Glycine max ATP synthase 24 kDa subunit mitochondrial (LOC100787656)

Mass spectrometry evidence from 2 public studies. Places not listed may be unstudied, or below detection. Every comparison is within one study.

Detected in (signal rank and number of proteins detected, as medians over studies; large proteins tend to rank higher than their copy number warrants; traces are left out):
  leaf [#700 of 7200 (1 study)]
  miso (microbial community with Glycine max) [#350 of 1200 (1 study)]
  tempeh (microbial community with Glycine max) [#460 of 1100 (1 study)]
  tofu [#530 of 1300 (1 study)]